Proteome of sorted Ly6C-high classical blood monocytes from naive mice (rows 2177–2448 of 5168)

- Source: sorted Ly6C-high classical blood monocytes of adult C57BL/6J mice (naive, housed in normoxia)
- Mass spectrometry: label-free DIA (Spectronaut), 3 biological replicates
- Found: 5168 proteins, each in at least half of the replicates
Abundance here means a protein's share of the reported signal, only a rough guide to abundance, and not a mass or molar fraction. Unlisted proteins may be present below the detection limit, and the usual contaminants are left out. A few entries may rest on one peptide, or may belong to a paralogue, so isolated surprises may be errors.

WW domain-binding protein 11 (Wbp11) [Q923D5]: 29 ppm; Huntingtin-interacting protein 1 (Hip1) [Q8VD75]: 29 ppm; Rap1 GTPase-activating protein 2 (Rap1gap2) [Q5SVL6]: 29 ppm; Serine/threonine-protein phosphatase 6 regulatory subunit 3 (Ppp6r3) [Q922D4]: 29 ppm; Endoplasmic reticulum junction formation protein lunapark (Lnpk) [Q7TQ95]: 29 ppm; Casein kinase I isoform alpha (Csnk1a1) [Q8BK63]: 29 ppm; FYVE, RhoGEF and PH domain-containing protein 3 (Fgd3) [O88842]: 29 ppm; WASH complex subunit 5 (Washc5) [Q8C2E7]: 29 ppm; LanC-like protein 2 (Lancl2) [Q9JJK2]: 29 ppm; Ras-related protein Ral-B (Ralb) [Q9JIW9]: 29 ppm; Deoxyribonuclease-2-alpha (Dnase2) [P56542]: 29 ppm; ADP-ribosylation factor GTPase-activating protein 2 (Arfgap2) [Q99K28]: 29 ppm; ATPase family AAA domain-containing protein 2 (Atad2) [Q8CDM1]: 29 ppm; Protein polybromo-1 (Pbrm1) [Q8BSQ9]: 29 ppm; G-patch domain and KOW motifs-containing protein (Gpkow) [Q56A08]: 29 ppm; Small ubiquitin-related modifier 2 (Sumo2) [P61957]: 29 ppm; CDKN2A-interacting protein (Cdkn2aip) [Q8BI72]: 29 ppm; Mechanosensitive cation channel TMEM63A (Tmem63a) [Q91YT8]: 29 ppm; DNA-directed RNA polymerases I, II, and III subunit RPABC5 (Polr2l) [P62876]: 29 ppm; Histone-lysine N-methyltransferase NSD3 (Nsd3) [Q6P2L6]: 29 ppm; ATP-dependent 6-phosphofructokinase, liver type (Pfkl) [P12382]: 29 ppm; Glucose-induced degradation protein 8 homolog (Gid8) [Q9D7M1]: 29 ppm; Glutathione synthetase (Gss) [P51855]: 28 ppm; Myosin-14 (Myh14) [Q6URW6]: 28 ppm; PSME3-interacting protein (Psme3ip1) [Q91WE2]: 28 ppm; Developmentally-regulated GTP-binding protein 2 (Drg2) [Q9QXB9]: 28 ppm; Prefoldin subunit 5 (Pfdn5) [Q9WU28]: 28 ppm; E3 ubiquitin-protein ligase UBR4 (Ubr4) [A2AN08]: 28 ppm; Derlin-1 (Derl1) [Q99J56]: 28 ppm.
DNA polymerase epsilon subunit 3 (Pole3) [Q9JKP7]: 28 ppm; Intersectin-2 (Itsn2) [Q9Z0R6]: 28 ppm; Ubiquitin-conjugating enzyme E2 G2 (Ube2g2) [P60605]: 28 ppm; E3 UFM1-protein ligase 1 (Ufl1) [Q8CCJ3]: 28 ppm; THAP domain-containing protein 11 (Thap11) [Q9JJD0]: 28 ppm; Vesicle transport protein SEC20 (Bnip1) [Q6QD59]: 28 ppm; CDGSH iron-sulfur domain-containing protein 1 (Cisd1) [Q91WS0]: 28 ppm; Epididymis-specific alpha-mannosidase (Man2b2) [O54782]: 28 ppm; 3-hydroxyisobutyryl-CoA hydrolase, mitochondrial (Hibch) [Q8QZS1]: 28 ppm; Casein kinase II subunit beta (Csnk2b) [P67871]: 28 ppm; Tubulin-folding cofactor B (Tbcb) [Q9D1E6]: 28 ppm; U6 snRNA-associated Sm-like protein LSm2 (Lsm2) [O35900]: 28 ppm; Protein HEXIM1 (Hexim1) [Q8R409]: 28 ppm; Nuclear inhibitor of protein phosphatase 1 (Ppp1r8) [Q8R3G1]: 28 ppm; Selenocysteine lyase (Scly) [Q9JLI6]: 28 ppm; Beta-mannosidase (Manba) [Q8K2I4]: 28 ppm; Integrin alpha-6 (Itga6) [Q61739]: 28 ppm; Actin-related protein 10 (Actr10) [Q9QZB7]: 28 ppm; Endoplasmic reticulum membrane protein complex subunit 7 (Emc7) [Q9EP72]: 28 ppm; Class II histocompatibility antigen, M alpha chain (H2-DMa) [P28078]: 28 ppm; Epithelial-stromal interaction protein 1 (Epsti1) [Q8VDI1]: 28 ppm; Transcriptional regulator ATRX (Atrx) [Q61687]: 28 ppm; Protein bicaudal D homolog 2 (Bicd2) [Q921C5]: 28 ppm; Pregnancy zone protein (Pzp) [Q61838]: 28 ppm; Ras-related protein Rab-44 (Rab44) [Q8CB87]: 28 ppm; Sphingomyelin phosphodiesterase 2 (Smpd2) [O70572]: 28 ppm; SHC-transforming protein 1 (Shc1) [P98083]: 28 ppm; Serine/threonine-protein phosphatase PGAM5, mitochondrial (Pgam5) [Q8BX10]: 28 ppm; NADH dehydrogenase [ubiquinone] 1 beta subcomplex subunit 7 (Ndufb7) [Q9CR61]: 28 ppm.
Nuclear receptor coactivator 1 (Ncoa1) [P70365]: 28 ppm; Cytospin-B (Specc1) [Q5SXY1]: 28 ppm; YTH domain-containing family protein 1 (Ythdf1) [P59326]: 28 ppm; CXXC motif containing zinc binding protein (Czib) [Q8BHG2]: 28 ppm; Sperm-associated antigen 7 (Spag7) [Q7TNE3]: 28 ppm; Serine/threonine-protein kinase OSR1 (Oxsr1) [Q6P9R2]: 28 ppm; AP-1 complex subunit gamma-like 2 (Ap1g2) [O88512]: 28 ppm; MOB-like protein phocein (Mob4) [Q6PEB6]: 28 ppm; Metabotropic glutamate receptor 1 (Grm1) [P97772]: 28 ppm; Alpha-ketoglutarate dehydrogenase component 4 (Kgd4) [Q9CQX8]: 27 ppm; Plasma membrane calcium-transporting ATPase 4 (Atp2b4) [Q6Q477]: 27 ppm; AMP deaminase 3 (Ampd3) [O08739]: 27 ppm; Vacuolar-sorting protein SNF8 (Snf8) [Q9CZ28]: 27 ppm; Cyclin-K (Ccnk) [O88874]: 27 ppm; RING-type E3 ubiquitin-protein ligase PPIL2 (Ppil2) [Q9D787]: 27 ppm; Propionyl-CoA carboxylase alpha chain, mitochondrial (Pcca) [Q91ZA3]: 27 ppm; DnaJ homolog subfamily A member 3, mitochondrial (Dnaja3) [Q99M87]: 27 ppm; DBIRD complex subunit ZNF326 (Znf326) [O88291]: 27 ppm; Zinc finger protein 638 (Znf638) [Q61464]: 27 ppm; Arf-GAP with SH3 domain, ANK repeat and PH domain-containing protein 1 (Asap1) [Q9QWY8]: 27 ppm; Small ribosomal subunit protein mS35 (Mrps35) [Q8BJZ4]: 27 ppm; Vacuolar protein sorting-associated protein 11 homolog (Vps11) [Q91W86]: 27 ppm; RNA polymerase II subunit A C-terminal domain phosphatase (Ctdp1) [Q7TSG2]: 27 ppm; Ankyrin repeat and SOCS box protein 10 (Asb10) [Q91ZT7]: 27 ppm; Nucleoporin SEH1 (Seh1l) [Q8R2U0]: 27 ppm; Transient receptor potential cation channel subfamily V member 2 (Trpv2) [Q9WTR1]: 27 ppm; Zinc finger MIZ domain-containing protein 2 (Zmiz2) [Q8CIE2]: 27 ppm; Mitochondrial carrier homolog 2 (Mtch2) [Q791V5]: 27 ppm; Amyloid-beta precursor protein (App) [P12023]: 27 ppm.
Cleavage stimulation factor subunit 1 (Cstf1) [Q99LC2]: 27 ppm; RNA guanine-N7 methyltransferase activating subunit (Ramac) [Q9CQY2]: 27 ppm; Transmembrane protein 115 (Tmem115) [Q9WUH1]: 27 ppm; PAT complex subunit CCDC47 (Ccdc47) [Q9D024]: 27 ppm; Differentially expressed in FDCP 6 (Def6) [Q8C2K1]: 27 ppm; GDH/6PGL endoplasmic bifunctional protein (H6pd) [Q8CFX1]: 27 ppm; Src substrate cortactin (Cttn) [Q60598]: 27 ppm; Protein arginine N-methyltransferase 5 (Prmt5) [Q8CIG8]: 27 ppm; Histone lysine demethylase PHF8 (Phf8) [Q80TJ7]: 27 ppm; Ras-related protein Rab-24 (Rab24) [P35290]: 27 ppm; Cullin-4B (Cul4b) [A2A432]: 27 ppm; Protein unc-13 homolog D (Unc13d) [B2RUP2]: 27 ppm; Peptidylprolyl isomerase domain and WD repeat-containing protein 1 (Ppwd1) [Q8CEC6]: 27 ppm; Dynactin subunit 6 (Dctn6) [Q9WUB4]: 27 ppm; Tropomyosin beta chain (Tpm2) [P58774]: 27 ppm; Neudesin (Nenf) [Q9CQ45]: 27 ppm; Arf-GAP with coiled-coil, ANK repeat and PH domain-containing protein 2 (Acap2) [Q6ZQK5]: 27 ppm; NADH dehydrogenase [ubiquinone] 1 beta subcomplex subunit 1 (Ndufb1) [P0DN34]: 27 ppm; Rho-associated protein kinase 1 (Rock1) [P70335]: 27 ppm; COP9 signalosome complex subunit 2 (Cops2) [P61202]: 27 ppm; Coiled-coil domain-containing protein 50 (Ccdc50) [Q810U5]: 27 ppm; Clathrin light chain B (Cltb) [Q6IRU5]: 27 ppm; Mannose-1-phosphate guanylyltransferase regulatory subunit alpha (Gmppa) [Q922H4]: 27 ppm; Semaphorin-4A (Sema4a) [Q62178]: 27 ppm; FXYD domain-containing ion transport regulator 5 (Fxyd5) [P97808]: 27 ppm; Nuclear protein localization protein 4 homolog (Nploc4) [P60670]: 27 ppm; Nucleoporin NUP35 (Nup35) [Q8R4R6]: 27 ppm; Torsin-1A (Tor1a) [Q9ER39]: 27 ppm; Rap1 GTPase-GDP dissociation stimulator 1 (Rap1gds1) [E9Q912]: 27 ppm.
Runt-related transcription factor 1 (Runx1) [Q03347]: 27 ppm; SR-related and CTD-associated factor 4 (Scaf4) [Q7TSH6]: 27 ppm; Rho guanine nucleotide exchange factor 10-like protein (Arhgef10l) [A2AWP8]: 27 ppm; DNA polymerase delta subunit 4 (Pold4) [Q9CWP8]: 27 ppm; ADP-ribosylation factor-binding protein GGA3 (Gga3) [Q8BMI3]: 27 ppm; AT-rich interactive domain-containing protein 3B (Arid3b) [Q9Z1N7]: 27 ppm; Solute carrier family 12 member 9 (Slc12a9) [Q99MR3]: 27 ppm; Tubulin alpha-8 chain (Tuba8) [Q9JJZ2]: 27 ppm; Neurobeachin-like protein 2 (Nbeal2) [Q6ZQA0]: 27 ppm; B-cell lymphoma/leukemia 10 (Bcl10) [Q9Z0H7]: 26 ppm; Golgi SNAP receptor complex member 2 (Gosr2) [O35166]: 26 ppm; Elongation factor-like GTPase 1 (Efl1) [Q8C0D5]: 26 ppm; Exocyst complex component 3 (Exoc3) [Q6KAR6]: 26 ppm; N-alpha-acetyltransferase 25, NatB auxiliary subunit (Naa25) [Q8BWZ3]: 26 ppm; SEC23-interacting protein (Sec23ip) [Q6NZC7]: 26 ppm; Pyruvate dehydrogenase protein X component, mitochondrial (Pdhx) [Q8BKZ9]: 26 ppm; COMM domain-containing protein 7 (Commd7) [Q8BG94]: 26 ppm; 2',5'-phosphodiesterase 12 (Pde12) [Q3TIU4]: 26 ppm; Torsin-4A (Tor4a) [Q8BH02]: 26 ppm; RNA 3'-terminal phosphate cyclase (RtcA) [Q9D7H3]: 26 ppm; CCR4-NOT transcription complex subunit 9 (Cnot9) [Q9JKY0]: 26 ppm; Interleukin-1 receptor-associated kinase 4 (Irak4) [Q8R4K2]: 26 ppm; Exportin-7 (Xpo7) [Q9EPK7]: 26 ppm; Dolichyl pyrophosphate Glc1Man9GlcNAc2 alpha-1,3-glucosyltransferase (Alg8) [Q6P8H8]: 26 ppm; Adhesion G protein-coupled receptor E1 (Adgre1) [Q61549]: 26 ppm; Monocarboxylate transporter 1 (Slc16a1) [P53986]: 26 ppm; Transcription regulator protein BACH1 (Bach1) [P97302]: 26 ppm; Calcineurin B homologous protein 1 (Chp1) [P61022]: 26 ppm; FAS-associated factor 2 (Faf2) [Q3TDN2]: 26 ppm.
Cytosolic carboxypeptidase 4 (Agbl1) [Q09M05]: 26 ppm; NADH dehydrogenase [ubiquinone] 1 beta subcomplex subunit 10 (Ndufb10) [Q9DCS9]: 26 ppm; ABI gene family member 3 (Abi3) [Q8BYZ1]: 26 ppm; Lipoamide acyltransferase component of branched-chain alpha-keto acid dehydrogenase complex, mitochondrial (Dbt) [P53395]: 26 ppm; Pleiotropic regulator 1 (Plrg1) [Q922V4]: 26 ppm; Lymphocyte antigen 86 (Ly86) [O88188]: 26 ppm; Iron-sulfur clusters transporter ABCB7, mitochondrial (Abcb7) [Q61102]: 26 ppm; Zinc transporter 7 (Slc30a7) [Q9JKN1]: 26 ppm; Translocation protein SEC63 homolog (Sec63) [Q8VHE0]: 26 ppm; UPF0696 protein C11orf68 homolog (Bles03) [Q8VD62]: 26 ppm; Transformer-2 protein homolog alpha (Tra2a) [Q6PFR5]: 26 ppm; CD2 antigen cytoplasmic tail-binding protein 2 (Cd2bp2) [Q9CWK3]: 26 ppm; 5'-AMP-activated protein kinase subunit gamma-1 (Prkag1) [O54950]: 26 ppm; Serine/threonine-protein kinase Nek9 (Nek9) [Q8K1R7]: 26 ppm; Reticulocalbin-2 (Rcn2) [Q8BP92]: 26 ppm; Fatty acyl-CoA reductase 1 (Far1) [Q922J9]: 26 ppm; NADH dehydrogenase [ubiquinone] iron-sulfur protein 6, mitochondrial (Ndufs6) [P52503]: 26 ppm; RNA-binding protein 7 (Rbm7) [Q9CQT2]: 26 ppm; Syntaxin-8 (Stx8) [O88983]: 26 ppm; Receptor-interacting serine/threonine-protein kinase 3 (Ripk3) [Q9QZL0]: 26 ppm; Coiled-coil domain-containing protein 9 (Ccdc9) [Q8VC31]: 26 ppm; Microfibrillar-associated protein 1A (Mfap1a/Mfap1b) [C0HKD8]: 26 ppm; D-aspartate oxidase (Ddo) [Q922Z0]: 26 ppm; Four and a half LIM domains protein 1 (Fhl1) [P97447]: 26 ppm; Actin-related protein 2/3 complex subunit 1A (Arpc1a) [Q9R0Q6]: 26 ppm; Lysosomal phospholipase A and acyltransferase (Pla2g15) [Q8VEB4]: 26 ppm; StAR-related lipid transfer protein 9 (Stard9) [Q80TF6]: 26 ppm; Ragulator complex protein LAMTOR2 (Lamtor2) [Q9JHS3]: 25 ppm; Early endosome antigen 1 (Eea1) [Q8BL66]: 25 ppm.
Tubulin-specific chaperone A (Tbca) [P48428]: 25 ppm; Lysophospholipid acyltransferase LPCAT4 (Lpcat4) [Q6NVG1]: 25 ppm; 6-phosphofructo-2-kinase/fructose-2,6-bisphosphatase 4 (Pfkfb4) [Q6DTY7]: 25 ppm; Histone acetyltransferase KAT6B (Kat6b) [Q8BRB7]: 25 ppm; E3 ubiquitin-protein ligase MYCBP2 (Mycbp2) [Q7TPH6]: 25 ppm; Nucleoporin Nup37 (Nup37) [Q9CWU9]: 25 ppm; U6 snRNA-associated Sm-like protein LSm4 (Lsm4) [Q9QXA5]: 25 ppm; Golgin subfamily A member 5 (Golga5) [Q9QYE6]: 25 ppm; Mucosa-associated lymphoid tissue lymphoma translocation protein 1 homolog (Malt1) [Q2TBA3]: 25 ppm; SNARE-associated protein Snapin (Snapin) [Q9Z266]: 25 ppm; Vesicle transport through interaction with t-SNAREs homolog 1B (Vti1b) [O88384]: 25 ppm; Aspartyl/asparaginyl beta-hydroxylase (Asph) [Q8BSY0]: 25 ppm; Prostaglandin E synthase 3 (Ptges3) [Q9R0Q7]: 25 ppm; Ribosyldihydronicotinamide dehydrogenase [quinone] (Nqo2) [Q9JI75]: 25 ppm; Cullin-5 (Cul5) [Q9D5V5]: 25 ppm; Protein LSM14 homolog A (Lsm14a) [Q8K2F8]: 25 ppm; Phosphoribosyl pyrophosphate synthase-associated protein 1 (Prpsap1) [Q9D0M1]: 25 ppm; Lysosomal acid glucosylceramidase (Gba1) [P17439]: 25 ppm; Induced myeloid leukemia cell differentiation protein Mcl-1 homolog (Mcl1) [P97287]: 25 ppm; Cytoskeleton-associated protein 5 (Ckap5) [A2AGT5]: 25 ppm; CWF19-like protein 1 (Cwf19l1) [Q8CI33]: 25 ppm; Kinesin light chain 2 (Klc2) [O88448]: 25 ppm; Regulation of nuclear pre-mRNA domain-containing protein 2 (Rprd2) [Q6NXI6]: 25 ppm; Ras GTPase-activating protein 4 (Rasa4) [Q6PFQ7]: 25 ppm; Ferritin heavy chain (Fth1) [P09528]: 25 ppm; Coronin-6 (Coro6) [Q920M5]: 25 ppm; COP9 signalosome complex subunit 5 (Cops5) [O35864]: 25 ppm; Ribosomal RNA processing protein 1 homolog A (Rrp1) [P56183]: 25 ppm; Ubiquitin carboxyl-terminal hydrolase 4 (Usp4) [P35123]: 25 ppm.
Ubiquitin-like protein ISG15 (Isg15) [Q64339]: 25 ppm; DNA replication ATP-dependent helicase/nuclease DNA2 (Dna2) [Q6ZQJ5]: 25 ppm; Kinesin light chain 1 (Klc1) [O88447]: 25 ppm; ATP-dependent zinc metalloprotease YME1L1 (Yme1l1) [O88967]: 25 ppm; Traf2 and NCK-interacting protein kinase (Tnik) [P83510]: 25 ppm; Histone acetyltransferase p300 (Ep300) [B2RWS6]: 25 ppm; Intermembrane lipid transfer protein VPS13C (Vps13c) [Q8BX70]: 25 ppm; Paired immunoglobulin-like receptor B (Pirb) [P97484]: 25 ppm; Phosphatidylinositol 4,5-bisphosphate 3-kinase catalytic subunit gamma isoform (Pik3cg) [Q9JHG7]: 25 ppm; RNA cytidine acetyltransferase (Nat10) [Q8K224]: 25 ppm; Transcription factor Sp1 (Sp1) [O89090]: 25 ppm; Protein SEC13 homolog (Sec13) [Q9D1M0]: 25 ppm; Gamma-soluble NSF attachment protein (Napg) [Q9CWZ7]: 25 ppm; Signal recognition particle 9 kDa protein (Srp9) [P49962]: 24 ppm; Suppressor of SWI4 1 homolog (Ppan) [Q91YU8]: 24 ppm; Partner of Y14 and mago (Pym1) [Q8CHP5]: 24 ppm; Unconventional myosin-Ic (Myo1c) [Q9WTI7]: 24 ppm; Cysteine and histidine-rich domain-containing protein 1 (Chordc1) [Q9D1P4]: 24 ppm; Guanine nucleotide exchange factor VAV3 (Vav3) [Q9R0C8]: 24 ppm; AMP deaminase 2 (Ampd2) [Q9DBT5]: 24 ppm; Pre-mRNA-splicing factor CWC22 homolog (Cwc22) [Q8C5N3]: 24 ppm; Nuclear pore complex protein Nup107 (Nup107) [Q8BH74]: 24 ppm; Interferon-activable protein 203 (Ifi203) [O35368]: 24 ppm; Protein strawberry notch homolog 2 (Sbno2) [Q7TNB8]: 24 ppm; Cathelicidin antimicrobial peptide (Camp) [P51437]: 24 ppm; XIAP-associated factor 1 (Xaf1) [Q5NBU8]: 24 ppm; E3 ubiquitin-protein ligase TRIP12 (Trip12) [G5E870]: 24 ppm; Set1/Ash2 histone methyltransferase complex subunit ASH2 (Ash2l) [Q91X20]: 24 ppm; Myc box-dependent-interacting protein 1 (Bin1) [O08539]: 24 ppm.
Double-strand break repair protein MRE11 (Mre11) [Q61216]: 24 ppm; BPTF-associated chromatin complex component 1 (Bacc1) [Q9DCT6]: 24 ppm; Large ribosomal subunit protein uL30-like 1 (Rpl7l1) [Q9D8M4]: 24 ppm; Ras-related protein Rap-2b (Rap2b) [P61226]: 24 ppm; H-2 class II histocompatibility antigen, E-S beta chain (H2-Eb1) [P04231]: 24 ppm; Protein transport protein Sec61 subunit gamma (Sec61g) [P60060]: 24 ppm; DNA helicase B (Helb) [Q6NVF4]: 24 ppm; Nuclear receptor-binding protein (Nrbp1) [Q99J45]: 24 ppm; Protein transport protein Sec23A (Sec23a) [Q01405]: 24 ppm; Leukotriene B4 receptor 1 (Ltb4r) [O88855]: 24 ppm; Transmembrane 9 superfamily member 1 (Tm9sf1) [Q9DBU0]: 24 ppm; Glycogen synthase kinase-3 beta (Gsk3b) [Q9WV60]: 24 ppm; Protein SCO1 homolog, mitochondrial (Sco1) [Q5SUC9]: 24 ppm; Zinc finger protein ZPR1 (Zpr1) [Q62384]: 24 ppm; AP-1 complex subunit sigma-1A (Ap1s1) [P61967]: 24 ppm; Mitochondrial import inner membrane translocase subunit Tim8 B (Timm8b) [P62077]: 24 ppm; NADH dehydrogenase [ubiquinone] 1 alpha subcomplex subunit 5 (Ndufa5) [Q9CPP6]: 24 ppm; Serine palmitoyltransferase 1 (Sptlc1) [O35704]: 24 ppm; Vacuolar protein sorting-associated protein 51 homolog (Vps51) [Q3UVL4]: 24 ppm; Transforming growth factor beta-1 proprotein (Tgfb1) [P04202]: 24 ppm; N-acetylgalactosamine kinase (Galk2) [Q68FH4]: 24 ppm; U3 small nucleolar RNA-associated protein 18 homolog (Utp18) [Q5SSI6]: 24 ppm; Mothers against decapentaplegic homolog 2 (Smad2) [Q62432]: 24 ppm; Craniofacial development protein 1 (Cfdp1) [O88271]: 24 ppm; Transmembrane 9 superfamily member 3 (Tm9sf3) [Q9ET30]: 24 ppm; Carnitine O-palmitoyltransferase 2, mitochondrial (Cpt2) [P52825]: 24 ppm; MICOS complex subunit Mic27 (Apool) [Q78IK4]: 24 ppm; Murinoglobulin-1 (Mug1) [P28665]: 24 ppm; F-box and leucine-rich protein 22 (Fbxl22) [Q8C7B6]: 23 ppm.
Ras association domain-containing protein 2 (Rassf2) [Q8BMS9]: 23 ppm; Putative divalent cation/proton antiporter TMEM165 (Tmem165) [P52875]: 23 ppm; Spliceosome-associated protein CWC27 homolog (Cwc27) [Q3TKY6]: 23 ppm; Solute carrier family 2, facilitated glucose transporter member 6 (Slc2a6) [Q3UDF0]: 23 ppm; Recombining binding protein suppressor of hairless (Rbpj) [P31266]: 23 ppm; BH3-interacting domain death agonist (Bid) [P70444]: 23 ppm; Exocyst complex component 4 (Exoc4) [O35382]: 23 ppm; WASH complex subunit 1 (Washc1) [Q8VDD8]: 23 ppm; Inverted formin-2 (Inf2) [Q0GNC1]: 23 ppm; Uroporphyrinogen decarboxylase (Urod) [P70697]: 23 ppm; Protein RER1 (Rer1) [Q9CQU3]: 23 ppm.